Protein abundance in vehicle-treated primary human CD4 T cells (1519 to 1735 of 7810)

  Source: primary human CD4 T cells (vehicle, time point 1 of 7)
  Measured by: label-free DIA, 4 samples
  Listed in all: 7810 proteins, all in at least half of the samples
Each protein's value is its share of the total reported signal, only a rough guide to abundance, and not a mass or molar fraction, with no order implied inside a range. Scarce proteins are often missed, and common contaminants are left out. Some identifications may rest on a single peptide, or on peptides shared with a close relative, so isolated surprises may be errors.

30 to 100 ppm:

| gene | protein |
| --- | --- |
| ABCF2 | ATP-binding cassette sub-family F member 2 |
| ABI1 | Abl interactor 1 |
| ADSL | Adenylosuccinate lyase |
| AGPS | Alkyldihydroxyacetonephosphate synthase, peroxisomal |
| ALDH16A1 | Aldehyde dehydrogenase family 16 member A1 |
| AP3B1 | AP-3 complex subunit beta-1 |
| APMAP | Adipocyte plasma membrane-associated protein |
| ARFGAP2 | ADP-ribosylation factor GTPase-activating protein 2 |
| ARHGEF2 | Rho guanine nucleotide exchange factor 2 |
| ARL6IP1 | ADP-ribosylation factor-like protein 6-interacting protein 1 |
| ATOX1 | Copper transport protein ATOX1 |
| ATP2B4 | Plasma membrane calcium-transporting ATPase 4 |
| ATXN10 | Ataxin-10 |
| BABAM2 | BRISC and BRCA1-A complex member 2 |
| BCAP31 | B-cell receptor-associated protein 31 |
| BCL11B | B-cell lymphoma/leukemia 11B |
| BLMH | Bleomycin hydrolase |
| BTF3 | Transcription factor BTF3 |
| BZW1 | eIF5-mimic protein 2 |
| CBL | E3 ubiquitin-protein ligase CBL |
| CCAR1 | Cell division cycle and apoptosis regulator protein 1 |
| CD2AP | CD2-associated protein |
| CD2BP2 | CD2 antigen cytoplasmic tail-binding protein 2 |
| CD3G | T-cell surface glycoprotein CD3 gamma chain |
| CD63 | CD63 antigen |
| CD81 | CD81 antigen |
| CDK5RAP3 | CDK5 regulatory subunit-associated protein 3 |
| CGGBP1 | CGG triplet repeat-binding protein 1 |
| CHMP2A | Charged multivesicular body protein 2a |
| CHORDC1 | Cysteine and histidine-rich domain-containing protein 1 |
| CHTOP | Chromatin target of PRMT1 protein |
| CIP2A | Protein CIP2A |
| CLINT1 | Clathrin interactor 1 |
| CNP | 2',3'-cyclic-nucleotide 3'-phosphodiesterase |
| COPS2 | COP9 signalosome complex subunit 2 |
| COPS8 | COP9 signalosome complex subunit 8 |
| CPPED1 | Serine/threonine-protein phosphatase CPPED1 |
| CPSF7 | Cleavage and polyadenylation specificity factor subunit 7 |
| CST7 | Cystatin-F |
| CYLD | Ubiquitin carboxyl-terminal hydrolase CYLD |
| DAP3 | Small ribosomal subunit protein mS29 |
| DARS2 | Aspartate--tRNA ligase, mitochondrial |
| DCTN1 | Dynactin subunit 1 |
| DENR | Density-regulated protein |
| DNAJA3 | DnaJ homolog subfamily A member 3, mitochondrial |
| DNAJB11 | DnaJ homolog subfamily B member 11 |
| DNM3 | Dynamin-3 |
| DOCK11 | Dedicator of cytokinesis protein 11 |
| DYNC1I2 | Cytoplasmic dynein 1 intermediate chain 2 |
| DYNLL1 | Dynein light chain 1, cytoplasmic |
| EIF2AK2 | Interferon-induced, double-stranded RNA-activated protein kinase |
| EIF3D | Eukaryotic translation initiation factor 3 subunit D |
| ELP3 | Elongator complex protein 3 |
| EML2 | Echinoderm microtubule-associated protein-like 2 |
| FAHD2A | Oxaloacetate tautomerase FAHD2A, mitochondrial |
| FAM162A | Protein FAM162A |
| FDFT1 | Squalene synthase |
| FIS1 | Mitochondrial fission 1 protein |
| GATAD2A | Transcriptional repressor p66-alpha |
| GBE1 | 1,4-alpha-glucan-branching enzyme |
| GFM1 | Elongation factor G, mitochondrial |
| GLRX | Glutaredoxin-1 |
| GMIP | GEM-interacting protein |
| GNL1 | Guanine nucleotide-binding protein-like 1 |
| GNL3 | Guanine nucleotide-binding protein-like 3 |
| GSTM2 | Glutathione S-transferase Mu 2 |
| HKDC1 | Hexokinase HKDC1 |
| HLA-DPA1 | HLA class II histocompatibility antigen, DP alpha 1 chain |
| HM13 | Signal peptide peptidase |
| HSPA14 | Heat shock 70 kDa protein 14 |
| HSPBP1 | Hsp70-binding protein 1 |
| INF2 | Inverted formin-2 |
| INPP4A | Inositol polyphosphate-4-phosphatase type I A |
| ISG15 | Ubiquitin-like protein ISG15 |
| ITGB1 | Integrin beta-1 |
| JAK1 | Tyrosine-protein kinase JAK1 |
| KDM3B | Lysine-specific demethylase 3B |
| KPNA6 | Importin subunit alpha-7 |
| KRAS | GTPase KRas |
| LAMP1 | Lysosome-associated membrane glycoprotein 1 |
| LNPK | Endoplasmic reticulum junction formation protein lunapark |
| LSM12 | Protein LSM12 |
| LSM2 | U6 snRNA-associated Sm-like protein LSm2 |
| LSM6 | U6 snRNA-associated Sm-like protein LSm6 |
| LSM8 | U6 snRNA-associated Sm-like protein LSm8 |
| LYAR | Cell growth-regulating nucleolar protein |
| M6PR | Cation-dependent mannose-6-phosphate receptor |
| MAD2L1 | Mitotic spindle assembly checkpoint protein MAD2A |
| MAGOHB | Protein mago nashi homolog 2 |
| MAP2K3 | Dual specificity mitogen-activated protein kinase kinase 3 |
| MAVS | Mitochondrial antiviral-signaling protein |
| MCTS1 | Malignant T-cell-amplified sequence 1 |
| MEMO1 | Protein MEMO1 |
| MRPL11 | Large ribosomal subunit protein uL11m |
| MT-ATP8 | ATP synthase F(0) complex subunit 8 |
| MTAP | S-methyl-5'-thioadenosine phosphorylase |
| MTPN | Myotrophin |
| MVD | Diphosphomevalonate decarboxylase |
| MYCBP | c-Myc-binding protein |
| MYO1B | Unconventional myosin-Ib |
| NAA50 | N-alpha-acetyltransferase 50 |
| NAE1 | NEDD8-activating enzyme E1 regulatory subunit |
| NAGA | Alpha-N-acetylgalactosaminidase |
| NCALD | Neurocalcin-delta |
| NCAPG | Condensin complex subunit 3 |
| NCAPH | Condensin complex subunit 2 |
| NCOA5 | Nuclear receptor coactivator 5 |
| NDUFA2 | NADH dehydrogenase [ubiquinone] 1 alpha subcomplex subunit 2 |
| NDUFS4 | NADH dehydrogenase [ubiquinone] iron-sulfur protein 4, mitochondrial |
| NDUFS7 | NADH dehydrogenase [ubiquinone] iron-sulfur protein 7, mitochondrial |
| NDUFS8 | NADH dehydrogenase [ubiquinone] iron-sulfur protein 8, mitochondrial |
| NIBAN1 | Protein Niban 1 |
| NIFK | MKI67 FHA domain-interacting nucleolar phosphoprotein |
| NOMO2 | BOS complex subunit NOMO2 |
| NRDC | Nardilysin |
| NUBP1 | Cytosolic Fe-S cluster assembly factor NUBP1 |
| NUDT1 | Oxidized purine nucleoside triphosphate hydrolase |
| NUP133 | Nuclear pore complex protein Nup133 |
| NUP160 | Nuclear pore complex protein Nup160 |
| NUP54 | Nucleoporin p54 |
| NUP62 | Nuclear pore glycoprotein p62 |
| OAT | Ornithine aminotransferase, mitochondrial |
| OGA | Protein O-GlcNAcase |
| PABPC4 | Polyadenylate-binding protein 4 |
| PARP14 | Protein mono-ADP-ribosyltransferase PARP14 |
| PARP4 | Protein mono-ADP-ribosyltransferase PARP4 |
| PARVG | Gamma-parvin |
| PCYT1A | Choline-phosphate cytidylyltransferase A |
| PFDN5 | Prefoldin subunit 5 |
| PGRMC2 | Membrane-associated progesterone receptor component 2 |
| PIP4K2A | Phosphatidylinositol 5-phosphate 4-kinase type-2 alpha |
| PMM2 | Phosphomannomutase 2 |
| PMVK | Phosphomevalonate kinase |
| POLR2C | DNA-directed RNA polymerase II subunit RPB3 |
| POLR2H | DNA-directed RNA polymerases I, II, and III subunit RPABC3 |
| POLR3E | DNA-directed RNA polymerase III subunit RPC5 |
| PPIG | Peptidyl-prolyl cis-trans isomerase G |
| PPP1R9B | Neurabin-2 |
| PPP2R2A | Serine/threonine-protein phosphatase 2A 55 kDa regulatory subunit B alpha isoform |
| PPP3CB | Serine/threonine-protein phosphatase 2B catalytic subunit beta isoform |
| PRKCQ | Protein kinase C theta type |
| PRP4K | Serine/threonine-protein kinase PRP4 homolog |
| PRPF31 | U4/U6 small nuclear ribonucleoprotein Prp31 |
| PSD4 | PH and SEC7 domain-containing protein 4 |
| PSTPIP1 | Proline-serine-threonine phosphatase-interacting protein 1 |
| PTPN11 | Tyrosine-protein phosphatase non-receptor type 11 |
| PXN | Paxillin |
| PYHIN1 | Pyrin and HIN domain-containing protein 1 |
| RAB11FIP1 | Rab11 family-interacting protein 1 |
| RAB18 | Ras-related protein Rab-18 |
| RAB1A | Ras-related protein Rab-1A |
| RAD23A | UV excision repair protein RAD23 homolog A |
| RAD50 | DNA repair protein RAD50 |
| RALB | Ras-related protein Ral-B |
| RBX1 | E3 ubiquitin-protein ligase RBX1 |
| RFC3 | Replication factor C subunit 3 |
| RIPOR2 | Rho family-interacting cell polarization regulator 2 |
| RNASEH2A | Ribonuclease H2 subunit A |
| RO60 | RNA-binding protein RO60 |
| ROCK1 | Rho-associated protein kinase 1 |
| RPL38 | Large ribosomal subunit protein eL38 |
| RPS15A | Small ribosomal subunit protein uS8 |
| RPS23 | Small ribosomal subunit protein uS12 |
| RRBP1 | Ribosome-binding protein 1 |
| RRS1 | Ribosome biogenesis regulatory protein homolog |
| RUFY1 | RUN and FYVE domain-containing protein 1 |
| SAR1A | Small COPII coat GTPase SAR1A |
| SEC23IP | SEC23-interacting protein |
| SELENOI | Ethanolaminephosphotransferase 1 |
| SF3B4 | Splicing factor 3B subunit 4 |
| SF3B5 | Splicing factor 3B subunit 5 |
| SHMT1 | Serine hydroxymethyltransferase, cytosolic |
| SIPA1 | Signal-induced proliferation-associated protein 1 |
| SIT1 | Signaling threshold-regulating transmembrane adapter 1 |
| SLC25A1 | Tricarboxylate transport protein, mitochondrial |
| SLIRP | SRA stem-loop-interacting RNA-binding protein, mitochondrial |
| SNRNP40 | U5 small nuclear ribonucleoprotein 40 kDa protein |
| SNX3 | Sorting nexin-3 |
| SOD2 | Superoxide dismutase [Mn], mitochondrial |
| SP100 | Nuclear autoantigen Sp-100 |
| SPTLC1 | Serine palmitoyltransferase 1 |
| SRGN | Serglycin |
| SRP19 | Signal recognition particle 19 kDa protein |
| STK17B | Serine/threonine-protein kinase 17B |
| STXBP2 | Syntaxin-binding protein 2 |
| SUMO2 | Small ubiquitin-related modifier 2 |
| SURF4 | Surfeit locus protein 4 |
| SYMPK | Symplekin |
| SYNE3 | Nesprin-3 |
| TACC3 | Transforming acidic coiled-coil-containing protein 3 |
| TBCD | Tubulin-specific chaperone D |
| TBL3 | Transducin beta-like protein 3 |
| TEX264 | Testis-expressed protein 264 |
| TFAM | Transcription factor A, mitochondrial |
| THEMIS | Protein THEMIS |
| THOC6 | THO complex subunit 6 |
| TIAL1 | Nucleolysin TIAR |
| TM9SF3 | Transmembrane 9 superfamily member 3 |
| TMED4 | Transmembrane emp24 domain-containing protein 4 |
| TMEM115 | Transmembrane protein 115 |
| TNPO3 | Transportin-3 |
| TPD52L2 | Tumor protein D54 |
| TRIM21 | E3 ubiquitin-protein ligase TRIM21 |
| TRIP13 | Pachytene checkpoint protein 2 homolog |
| TRPV2 | Transient receptor potential cation channel subfamily V member 2 |
| TUBB1 | Tubulin beta-1 chain |
| UBE2V2 | Ubiquitin-conjugating enzyme E2 variant 2 |
| UBL5 | Ubiquitin-like protein 5 |
| UBQLN4 | Ubiquilin-4 |
| UHRF1 | E3 ubiquitin-protein ligase UHRF1 |
| UMPS | Uridine 5'-monophosphate synthase |
| USP9X | Ubiquitin carboxyl-terminal hydrolase 9X |
| VAMP3 | Vesicle-associated membrane protein 3 |
| VMA21 | Vacuolar ATPase assembly integral membrane protein VMA21 |
| VPS26A | Vacuolar protein sorting-associated protein 26A |
| XPOT | Exportin-T |
| ZC3H15 | Zinc finger CCCH domain-containing protein 15 |